**Ddx47, RNA helicase in Rattus norvegicus [A0A8I5ZKX7]**

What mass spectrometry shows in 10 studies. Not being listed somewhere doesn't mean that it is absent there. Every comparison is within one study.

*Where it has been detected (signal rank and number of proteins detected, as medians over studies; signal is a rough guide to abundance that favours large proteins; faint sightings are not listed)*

- heart primordium [no. 1100 of 7200 (1 study)]
- primitive heart tube [no. 1400 of 7100 (1 study)]
- RCS cells [no. 1200 of 3400 (1 study)]
- INS-1E cells [no. 2500 of 10000 (1 study)]
- R28 cells [no. 1800 of 4200 (1 study)]
- astrocytes [no. 2200 of 3700 (1 study)]
- NR8383 cells [no. 2900 of 6000 (1 study)]
- INS-1 cells [no. 2800 of 5000 (1 study)]
- neurointermediate lobe of pituitary [no. 4900 of 7800 (1 study)]
- bone marrow mesenchymal stromal cells [no. 5100 of 7300 (1 study)]

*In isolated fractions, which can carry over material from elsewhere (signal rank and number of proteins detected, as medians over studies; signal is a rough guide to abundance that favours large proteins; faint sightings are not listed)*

- INS-1E cells, nucleus [no. 1100 of 9300 (1 study)]
- INS-1E cells, membranes [no. 1300 of 9300 (1 study)]

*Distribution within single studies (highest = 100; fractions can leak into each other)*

- fractions of INS-1E cells: nucleus 100, membranes 51, whole 24, cytoplasm 3

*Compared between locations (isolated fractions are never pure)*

- cytoplasm vs total lysate [Rattus norvegicus INS-1E cells]: 9.5x lower (n=3)
- membrane fraction vs total lysate [Rattus norvegicus INS-1E cells]: 1.8x higher (n=3)
- nucleus vs total lysate [Rattus norvegicus INS-1E cells]: 3.9x higher (n=3)

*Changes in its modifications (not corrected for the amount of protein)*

- S9 phosphorylation (G3V727): myocardial hypertrophy and fibrosis model vs control [rat cardiac cells in an in vitro model of myocardial hypertrophy and fibrosis]: 2.1x lower (n=3)